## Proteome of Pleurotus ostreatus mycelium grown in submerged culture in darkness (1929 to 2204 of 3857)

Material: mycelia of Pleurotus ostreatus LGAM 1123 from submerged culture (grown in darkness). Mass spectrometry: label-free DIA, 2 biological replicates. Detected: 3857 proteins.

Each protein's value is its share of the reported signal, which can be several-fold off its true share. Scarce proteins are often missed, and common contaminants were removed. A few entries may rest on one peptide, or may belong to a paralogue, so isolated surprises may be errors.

Secreted protein (PLEOSDRAFT_1111844): 43 ppm; Letm1 RBD domain-containing protein (PLEOSDRAFT_1112751): 43 ppm; 37S ribosomal protein S25, mitochondrial (PLEOSDRAFT_1101978): 43 ppm; Signal peptidase complex subunit 2 (PLEOSDRAFT_1035256): 43 ppm; DUF605-domain-containing protein (PLEOSDRAFT_1111667): 43 ppm; 50S ribosomal protein L35 (PLEOSDRAFT_1016789): 43 ppm; General negative regulator of transcription subunit (PLEOSDRAFT_1092769): 43 ppm; FAD-binding PCMH-type domain-containing protein (PLEOSDRAFT_1057607): 43 ppm; NAD-dependent protein deacetylase (PLEOSDRAFT_174273): 43 ppm; Mucoidy inhibitor A (PLEOSDRAFT_164929): 43 ppm; NAD(+) diphosphatase (PLEOSDRAFT_28295): 43 ppm; Ubiquitinyl hydrolase 1 (PLEOSDRAFT_52726): 43 ppm; Amine oxidase (CAO2): 43 ppm; Chorismate synthase (PLEOSDRAFT_1036017): 43 ppm; Dipeptidyl-peptidase V (PLEOSDRAFT_1050747): 43 ppm; Calcofluor white hypersensitive protein (PLEOSDRAFT_1107535): 43 ppm; S-adenosyl-L-methionine-dependent methyltransferase (PLEOSDRAFT_1037954): 43 ppm; GTP-binding protein rhb1 (PLEOSDRAFT_1076290): 43 ppm; Abhydrolase_3 domain-containing protein (PLEOSDRAFT_1104742): 43 ppm; V-type proton ATPase subunit G (PLEOSDRAFT_1057263): 43 ppm; Cytochrome b2, mitochondrial (PLEOSDRAFT_1040851): 43 ppm; Zn(2)-C6 fungal-type domain-containing protein (PLEOSDRAFT_1032392): 43 ppm; UPF0220-domain-containing protein (PLEOSDRAFT_1061798): 43 ppm; Actin-related protein (PLEOSDRAFT_1066270): 43 ppm.
ATP-dependent (S)-NAD(P)H-hydrate dehydratase (PLEOSDRAFT_30735): 43 ppm; TOG domain-containing protein (PLEOSDRAFT_1056853): 42 ppm; Abhydrolase_2 domain-containing protein (PLEOSDRAFT_1111260): 42 ppm; Transcription factor (PLEOSDRAFT_1095973): 42 ppm; Transcription initiation factor IIA subunit 2 (PLEOSDRAFT_1089156): 42 ppm; WD_REPEATS_REGION domain-containing protein (PLEOSDRAFT_1107788): 42 ppm; Mitochondrial carrier protein (PLEOSDRAFT_1107670): 42 ppm; Usp domain-containing protein (PLEOSDRAFT_1110219): 42 ppm; Ubiquitinyl hydrolase 1 (PLEOSDRAFT_1017509): 42 ppm; Acyl-CoA desaturase (PLEOSDRAFT_1050437): 42 ppm; Mitochondrial import inner membrane translocase subunit TIM50 (PLEOSDRAFT_50689): 42 ppm; HCP-like protein (PLEOSDRAFT_1033063): 42 ppm; Signal peptidase complex catalytic subunit SEC11 (PLEOSDRAFT_1111975): 42 ppm; Pirin domain-containing protein (PLEOSDRAFT_1047797): 42 ppm; dTMP kinase (PLEOSDRAFT_159224): 42 ppm; DNA-directed RNA polymerase subunit (PLEOSDRAFT_1064266): 42 ppm; E3 ubiquitin-protein ligase PEP5 (PLEOSDRAFT_1099105): 42 ppm; U-box domain-containing protein (PLEOSDRAFT_1045021): 42 ppm; J domain-containing protein (PLEOSDRAFT_1039337): 42 ppm; t-SNARE coiled-coil homology domain-containing protein (PLEOSDRAFT_1110462): 42 ppm; SFM domain-containing protein (PLEOSDRAFT_1065969): 42 ppm; Autophagy_act_C domain-containing protein (PLEOSDRAFT_1040572): 42 ppm; Oxidoreductase AflY (PLEOSDRAFT_1060188): 42 ppm; Kinase-like protein (PLEOSDRAFT_25295): 42 ppm.
Bis(5'-adenosyl)-triphosphatase (HIT2): 42 ppm; Secreted protein (PLEOSDRAFT_163326): 42 ppm; Abhydrolase_3 domain-containing protein (PLEOSDRAFT_1099184): 42 ppm; PB1 domain-containing protein (PLEOSDRAFT_1111664): 42 ppm; DnaJ-domain-containing protein (PLEOSDRAFT_49295): 42 ppm; AB hydrolase-1 domain-containing protein (PLEOSDRAFT_26524): 42 ppm; BAG domain-containing protein (PLEOSDRAFT_1059158): 42 ppm; 2'-phosphotransferase (PLEOSDRAFT_1022322): 41 ppm; NAD-P-binding protein (PLEOSDRAFT_1042641): 41 ppm; SEC7 domain-containing protein (PLEOSDRAFT_1031760): 41 ppm; Transcription elongation factor SPT6 (PLEOSDRAFT_1052361): 41 ppm; Histone H3 (PLEOSDRAFT_1070599): 41 ppm; Phosducin domain-containing protein (PLEOSDRAFT_21897): 41 ppm; Transmembrane proteins 14C-domain-containing protein (PLEOSDRAFT_1057387): 41 ppm; PLC-like phosphodiesterase (PLEOSDRAFT_1080037): 41 ppm; Mitochondrial tricarboxylate transporter (PLEOSDRAFT_1048275): 41 ppm; DEAD-domain-containing protein (PLEOSDRAFT_1075035): 41 ppm; Macro domain-containing protein (PLEOSDRAFT_1037995): 41 ppm; Piwi-domain-containing protein (PLEOSDRAFT_44554): 41 ppm; 60S ribosomal protein L20 (PLEOSDRAFT_1046291): 41 ppm; SAM_MT_RSMB_NOP domain-containing protein (PLEOSDRAFT_1059847): 41 ppm; Protein SEY1 (SEY1): 41 ppm; SCD domain-containing protein (PLEOSDRAFT_1032228): 41 ppm; Condensin complex subunit 1 (PLEOSDRAFT_1053081): 41 ppm.
CBS domain-containing protein (PLEOSDRAFT_1090906): 41 ppm; Protein kinase domain-containing protein (PLEOSDRAFT_1041420): 41 ppm; Metal resistance protein YCF1 (PLEOSDRAFT_159210): 41 ppm; SH3 domain-containing protein (PLEOSDRAFT_1065618): 41 ppm; 4HBT domain-containing protein (PLEOSDRAFT_1040349): 41 ppm; Nudix hydrolase domain-containing protein (PLEOSDRAFT_1032427): 41 ppm; Ribosomal RNA-processing protein 4 (PLEOSDRAFT_1105714): 41 ppm; Glutaredoxin domain-containing protein (PLEOSDRAFT_1043990): 41 ppm; Nudix hydrolase domain-containing protein (PLEOSDRAFT_1090246): 41 ppm; CENP-V/GFA domain-containing protein (PLEOSDRAFT_1093971): 41 ppm; Mitochondrial carrier (PLEOSDRAFT_1066284): 41 ppm; AMP deaminase (PLEOSDRAFT_1066756): 40 ppm; CULLIN_2 domain-containing protein (PLEOSDRAFT_1035820): 40 ppm; GTP-binding protein rhoA (PLEOSDRAFT_1068930): 40 ppm; Glycoside hydrolase family 31 protein (PLEOSDRAFT_1061735): 40 ppm; Peptidase_M14 domain-containing protein (PLEOSDRAFT_1094868): 40 ppm; 1-acyl-sn-glycerol-3-phosphate acyltransferase (PLEOSDRAFT_1064420): 40 ppm; Translation initiation factor eIF4e (PLEOSDRAFT_1043056): 40 ppm; Cytochrome P450 (PLEOSDRAFT_1096935): 40 ppm; SnoaL-like domain-containing protein (PLEOSDRAFT_1085946): 40 ppm; DUF3971 domain-containing protein (PLEOSDRAFT_1112748): 40 ppm; RRM domain-containing protein (PLEOSDRAFT_1038219): 40 ppm; AMP-binding domain-containing protein (PLEOSDRAFT_1063680): 40 ppm; MAPEG family protein (PLEOSDRAFT_1107003): 40 ppm.
Peptidase_S9 domain-containing protein (PLEOSDRAFT_1102666): 40 ppm; Protein kinase domain-containing protein (PLEOSDRAFT_1094292): 40 ppm; Methylthioribulose-1-phosphate dehydratase (MDE1): 40 ppm; Non-specific serine/threonine protein kinase (PLEOSDRAFT_1092626): 40 ppm; RNA-binding domain-containing protein (PLEOSDRAFT_1063645): 40 ppm; 5-formyltetrahydrofolate cyclo-ligase (PLEOSDRAFT_1062158): 40 ppm; Translocation protein SEC62 (PLEOSDRAFT_1034114): 40 ppm; Phosphoribosylaminoimidazole-succinocarboxamide synthase (PLEOSDRAFT_1039444): 40 ppm; Mitogen-activated protein kinase (PLEOSDRAFT_22669): 40 ppm; GAE domain-containing protein (PLEOSDRAFT_1091679): 40 ppm; Alpha/beta-hydrolase (PLEOSDRAFT_27773): 40 ppm; Bms1-type G domain-containing protein (PLEOSDRAFT_1112540): 40 ppm; Exportin-T (PLEOSDRAFT_1058771): 40 ppm; AAA_23 domain-containing protein (PLEOSDRAFT_1045135): 40 ppm; PX domain-containing protein (PLEOSDRAFT_1093005): 40 ppm; DNA-directed RNA polymerase subunit (PLEOSDRAFT_24928): 40 ppm; Glycoside hydrolase family 3 protein (PLEOSDRAFT_1081613): 40 ppm; PH domain-containing protein (PLEOSDRAFT_35466): 40 ppm; Sacchrp_dh_NADP domain-containing protein (PLEOSDRAFT_1061778): 40 ppm; Protein kinase domain-containing protein (PLEOSDRAFT_52821): 40 ppm; acidPPc domain-containing protein (PLEOSDRAFT_1095079): 40 ppm; Structural maintenance of chromosomes protein (PLEOSDRAFT_48835): 40 ppm; ARM repeat-containing protein (PLEOSDRAFT_1099226): 40 ppm; Protein kinase domain-containing protein (PLEOSDRAFT_159574): 40 ppm.
Cytochrome P450 (PLEOSDRAFT_1031899): 40 ppm; Serine/threonine-protein phosphatase 2A activator (PLEOSDRAFT_37862): 40 ppm; C3H1-type domain-containing protein (PLEOSDRAFT_1113282): 40 ppm; Succinate dehydrogenase assembly factor 2, mitochondrial (PLEOSDRAFT_1034291): 40 ppm; SPX domain-containing protein (PLEOSDRAFT_52207): 40 ppm; NAD(P)-binding protein (PLEOSDRAFT_35638): 39 ppm; Rhodanese domain-containing protein (PLEOSDRAFT_1106750): 39 ppm; GTPase activating protein (PLEOSDRAFT_1093782): 39 ppm; N2227 domain-containing protein (PLEOSDRAFT_48641): 39 ppm; FAD-binding PCMH-type domain-containing protein (PLEOSDRAFT_1076282): 39 ppm; Allantoicase (PLEOSDRAFT_1112670): 39 ppm; GFO_IDH_MocA domain-containing protein (PLEOSDRAFT_1111419): 39 ppm; Dihydrofolate reductase (PLEOSDRAFT_1075071): 39 ppm; Homoserine kinase (PLEOSDRAFT_1035435): 39 ppm; Ferrochelatase (PLEOSDRAFT_1056653): 39 ppm; Ostreolysin-like protein (plyA): 39 ppm; SH3 domain-containing protein (PLEOSDRAFT_1076434): 39 ppm; C2 domain-containing protein (PLEOSDRAFT_1061756): 39 ppm; Cation_ATPase_N domain-containing protein (PLEOSDRAFT_1063536): 39 ppm; Ubiquitin carboxyl-terminal hydrolase (PLEOSDRAFT_61656): 39 ppm; RNA cytidine acetyltransferase (NAT10): 39 ppm; Protein kinase domain-containing protein (PLEOSDRAFT_1094786): 39 ppm; Ebp2-domain-containing protein (PLEOSDRAFT_1094077): 39 ppm; Uncharacterized protein (PLEOSDRAFT_162491): 39 ppm.
Phosphatidyl-N-methylethanolamine N-methyltransferase (PLEOSDRAFT_1114106): 39 ppm; Glycoside hydrolase family 18 protein (PLEOSDRAFT_50812): 39 ppm; Nudix hydrolase domain-containing protein (PLEOSDRAFT_24702): 39 ppm; ATP18 subunit of the mitochondrial F1F0 ATP synthase (ATP18): 39 ppm; NmrA domain-containing protein (PLEOSDRAFT_164904): 39 ppm; Replication protein A subunit (PLEOSDRAFT_42627): 39 ppm; DNA replication licensing factor MCM4 (PLEOSDRAFT_1032973): 39 ppm; Actin-related protein 2/3 complex subunit 5 (PLEOSDRAFT_1059008): 39 ppm; RNA-binding protein VTS1 (PLEOSDRAFT_1057795): 39 ppm; DUF5648 domain-containing protein (PLEOSDRAFT_48648): 38 ppm; 4HBT domain-containing protein (PLEOSDRAFT_1073265): 38 ppm; Transcription elongation factor SPT4 (PLEOSDRAFT_1088898): 38 ppm; Dolichyl-phosphate-mannose--protein mannosyltransferase (PLEOSDRAFT_1069349): 38 ppm; S-adenosyl-L-methionine-dependent methyltransferase (PLEOSDRAFT_1074118): 38 ppm; DUF1833 domain-containing protein (PLEOSDRAFT_1103890): 38 ppm; Protein msp1, mitochondrial (PLEOSDRAFT_1067419): 38 ppm; Protein kinase domain-containing protein (PLEOSDRAFT_1092749): 38 ppm; BTB domain-containing protein (PLEOSDRAFT_1036105): 38 ppm; SRP9-21 domain-containing protein (PLEOSDRAFT_1090576): 38 ppm; Wheel domain-containing protein (PLEOSDRAFT_1038094): 38 ppm; Carbonate dehydratase (PLEOSDRAFT_1111315): 38 ppm; Trafficking protein particle complex subunit (PLEOSDRAFT_1077069): 38 ppm; Cytochrome P450 (PLEOSDRAFT_1050849): 38 ppm; ThrRS/AlaRS common domain-containing protein (PLEOSDRAFT_1093046): 38 ppm.
Ribosomal protein S16 (PLEOSDRAFT_1088579): 38 ppm; Homoaconitase, mitochondrial (PLEOSDRAFT_1107467): 38 ppm; Mitochondrial import inner membrane translocase subunit TIM54 (PLEOSDRAFT_1099008): 38 ppm; N-acetyltransferase domain-containing protein (PLEOSDRAFT_1073431): 38 ppm; ANAPC4_WD40 domain-containing protein (PLEOSDRAFT_1038445): 38 ppm; SnoRNA binding protein (PLEOSDRAFT_24061): 38 ppm; SNF2 family DNA-dependent ATPase (PLEOSDRAFT_1076748): 38 ppm; Histidine biosynthesis trifunctional protein (PLEOSDRAFT_1103406): 38 ppm; 37S ribosomal protein S35, mitochondrial (PLEOSDRAFT_1037639): 38 ppm; DNA replication complex GINS protein SLD5 (PLEOSDRAFT_1050839): 38 ppm; NAD(P)-bd_dom domain-containing protein (PLEOSDRAFT_1096427): 38 ppm; Aldolase (PLEOSDRAFT_1067671): 38 ppm; Mog1p/PsbP-like protein (PLEOSDRAFT_1073760): 37 ppm; GST N-terminal domain-containing protein (PLEOSDRAFT_1074017): 37 ppm; Cytochrome P450 (PLEOSDRAFT_1113407): 37 ppm; Peptidylprolyl isomerase (PLEOSDRAFT_1036229): 37 ppm; Glycoside hydrolase family 35 protein (PLEOSDRAFT_1113377): 37 ppm; Protein kinase domain-containing protein (PLEOSDRAFT_1048302): 37 ppm; RDD family protein (PLEOSDRAFT_1046870): 37 ppm; Ras-related protein Rap-1b (PLEOSDRAFT_1067385): 37 ppm; RRM domain-containing protein (PLEOSDRAFT_1078273): 37 ppm; Peptidyl-prolyl cis-trans isomerase (PLEOSDRAFT_1043012): 37 ppm; Vacuolar protein sorting-associated protein 29 (PLEOSDRAFT_1024884): 37 ppm; GFO_IDH_MocA domain-containing protein (PLEOSDRAFT_1092720): 37 ppm.
AAA domain-containing protein (PLEOSDRAFT_1106903): 37 ppm; Prephenate/arogenate dehydrogenase domain-containing protein (PLEOSDRAFT_21709): 37 ppm; MHD domain-containing protein (PLEOSDRAFT_60836): 37 ppm; Maintenance of ploidy protein mob2 (PLEOSDRAFT_1045471): 37 ppm; TFIIS N-terminal domain-containing protein (PLEOSDRAFT_1058431): 37 ppm; Serine/threonine-protein kinase TOR (PLEOSDRAFT_1113153): 37 ppm; Pyridox_oxase_2 domain-containing protein (PLEOSDRAFT_1096286): 37 ppm; DNA_binding_1 domain-containing protein (PLEOSDRAFT_1077289): 37 ppm; Bola-like protein (PLEOSDRAFT_1065080): 37 ppm; Poly(A)-specific ribonuclease (PLEOSDRAFT_51869): 37 ppm; LCCL domain-containing protein (PLEOSDRAFT_1086325): 37 ppm; Histone acetyltransferase type B catalytic subunit (PLEOSDRAFT_1033752): 37 ppm; Cytochrome c oxidase assembly protein COX15 (PLEOSDRAFT_1092785): 37 ppm; PITH domain-containing protein (PLEOSDRAFT_1074314): 37 ppm; Glutathione hydrolase (PLEOSDRAFT_158524): 37 ppm; C2H2-type domain-containing protein (PLEOSDRAFT_1027785): 37 ppm; Macrofage activating glycoprotein (PLEOSDRAFT_1089988): 37 ppm; LUC7-domain-containing protein (PLEOSDRAFT_16482): 37 ppm; Elongation factor Ts, mitochondrial (TSF1): 37 ppm; Metacaspase-1 (PLEOSDRAFT_1113788): 37 ppm; EHN domain-containing protein (PLEOSDRAFT_1039278): 37 ppm; NTF2 domain-containing protein (PLEOSDRAFT_1073003): 37 ppm; Amino_oxidase domain-containing protein (PLEOSDRAFT_162138): 37 ppm; AAA domain-containing protein (PLEOSDRAFT_1011362): 37 ppm.
Ribulose-phosphate 3-epimerase (PLEOSDRAFT_1036484): 37 ppm; GFO_IDH_MocA domain-containing protein (PLEOSDRAFT_1088051): 36 ppm; SH3 domain-containing protein (PLEOSDRAFT_157270): 36 ppm; Ribosomal protein L14 (PLEOSDRAFT_1051820): 36 ppm; Ribosomal protein S12 (PLEOSDRAFT_1044393): 36 ppm; Chromo domain-containing protein (PLEOSDRAFT_152842): 36 ppm; Peptide-N4-(N-acetyl-beta-glucosaminyl)asparagine amidase A (PLEOSDRAFT_1032791): 36 ppm; P-loop containing nucleoside triphosphate hydrolase protein (PLEOSDRAFT_1094555): 36 ppm; RRM domain-containing protein (PLEOSDRAFT_153159): 36 ppm; Cytochrome b5 heme-binding domain-containing protein (PLEOSDRAFT_1067486): 36 ppm; Transmembrane protein (PLEOSDRAFT_1090569): 36 ppm; Nuclear cap-binding protein subunit 2 (PLEOSDRAFT_1073475): 36 ppm; MFS domain-containing protein (PLEOSDRAFT_1050010): 36 ppm; Cytochrome P450 (PLEOSDRAFT_1113783): 36 ppm; Uncharacterized protein (PLEOSDRAFT_1111254): 36 ppm; Acyl-CoA dehydrogenase (PLEOSDRAFT_22227): 36 ppm; NAD(P)-binding protein (PLEOSDRAFT_33973): 36 ppm; ATP synthase subunit H, mitochondrial (PLEOSDRAFT_1094594): 36 ppm; Importin N-terminal domain-containing protein (PLEOSDRAFT_1038626): 36 ppm; Cytochrome P450 (PLEOSDRAFT_1062448): 36 ppm; Metallophos domain-containing protein (PLEOSDRAFT_1054864): 36 ppm; Golgi SNAP receptor complex member 1 (PLEOSDRAFT_1111692): 36 ppm; DNA replication licensing factor MCM7 (MCM7): 36 ppm; Helicase ATP-binding domain-containing protein (PLEOSDRAFT_1037707): 36 ppm.
[RNA-polymerase]-subunit kinase (PLEOSDRAFT_1093880): 36 ppm; Phosphoglycerate mutase-like protein (PLEOSDRAFT_155405): 35 ppm; G-alpha-domain-containing protein (PLEOSDRAFT_1067958): 35 ppm; Dolichyl-diphosphooligosaccharide--protein glycosyltransferase subunit 2 (PLEOSDRAFT_1088154): 35 ppm; DUF3402 domain-containing protein (PLEOSDRAFT_1114103): 35 ppm; WD_REPEATS_REGION domain-containing protein (PLEOSDRAFT_1077439): 35 ppm; Protein kinase domain-containing protein (PLEOSDRAFT_1058123): 35 ppm; Actin-related protein (PLEOSDRAFT_25490): 35 ppm; B30.2/SPRY domain-containing protein (PLEOSDRAFT_1094065): 35 ppm; W2 domain-containing protein (PLEOSDRAFT_1097707): 35 ppm; Ribosomal protein YmL21 (PLEOSDRAFT_1099244): 35 ppm; Abhydrolase_3 domain-containing protein (PLEOSDRAFT_37915): 35 ppm; Sterol 3-beta-glucosyltransferase (PLEOSDRAFT_1036752): 35 ppm; DinB_2 domain-containing protein (PLEOSDRAFT_1111359): 35 ppm; Ribosome production factor 2 homolog (PLEOSDRAFT_1092636): 35 ppm; NGG1p interacting factor 3 (PLEOSDRAFT_1102534): 35 ppm; Rrp15p-domain-containing protein (PLEOSDRAFT_49531): 35 ppm; Programmed cell death protein 5 (PLEOSDRAFT_1074047): 35 ppm; Uncharacterized protein (PLEOSDRAFT_1107337): 35 ppm; Tudor domain-containing protein (PLEOSDRAFT_158018): 35 ppm; DEAD-domain-containing protein (PLEOSDRAFT_1047256): 35 ppm; VHL domain-containing protein (PLEOSDRAFT_1087569): 35 ppm; SnoaL-like domain-containing protein (PLEOSDRAFT_32357): 35 ppm; KH domain-containing protein (PLEOSDRAFT_1012771): 35 ppm.
Secreted protein (PLEOSDRAFT_1108717): 35 ppm; VID27 cytoplasmic protein-domain-containing protein (PLEOSDRAFT_50385): 35 ppm; Haloacid dehalogenase (PLEOSDRAFT_162808): 35 ppm; MFS domain-containing protein (PLEOSDRAFT_1089311): 35 ppm; Clr2_transil domain-containing protein (PLEOSDRAFT_1077511): 35 ppm; Signal recognition particle subunit SRP72 (PLEOSDRAFT_50674): 35 ppm; TMP-TENI domain-containing protein (PLEOSDRAFT_21200): 35 ppm; Thioredoxin-like protein (PLEOSDRAFT_1055311): 35 ppm; Acyl-CoA thioesterase 8 (PLEOSDRAFT_1036262): 35 ppm; MARVEL domain-containing protein (PLEOSDRAFT_1088789): 35 ppm; DOPA-like domain-containing protein (PLEOSDRAFT_1043428): 35 ppm; rRNA biogenesis protein RRP5 (PLEOSDRAFT_1075194): 34 ppm.